== Oryza sativa Small ribosomal subunit protein eS8 (RPS8) ==

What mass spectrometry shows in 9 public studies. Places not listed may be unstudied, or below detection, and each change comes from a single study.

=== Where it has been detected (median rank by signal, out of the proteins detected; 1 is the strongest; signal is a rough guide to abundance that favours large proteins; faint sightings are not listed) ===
- leaf (Oryza sativa with Magnaporthe oryzae)  rank 80 of 2300 (1 study)
- seed  rank 130 of 6000 (1 study)
- leaf  rank 230 of 6200 (5 studies, 100 to 700)
- anther  rank 310 of 1700 (1 study)
- leaf (Oryza sativa with Schizotetranychus oryzae)  rank 240 of 510 (1 study)
- seedling  rank 730 of 4200 (1 study)
- shoot (Oryza sativa with Rhizoctonia solani)  rank 1100 of 4300 (1 study)
- shoot  rank 1200 of 4300 (1 study)
- cultured cells  rank 1300 of 1900 (1 study)

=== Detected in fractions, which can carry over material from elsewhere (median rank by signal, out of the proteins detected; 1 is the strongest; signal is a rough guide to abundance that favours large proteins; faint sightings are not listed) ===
- shoot, extracellular vesicles  rank 870 of 3900 (1 study)
- shoot, extracellular vesicles (Oryza sativa with Rhizoctonia solani)  rank 810 of 3300 (1 study)

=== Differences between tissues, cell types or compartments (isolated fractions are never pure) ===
- seed vs leaf [Oryza sativa]: 2.6× higher (n=3)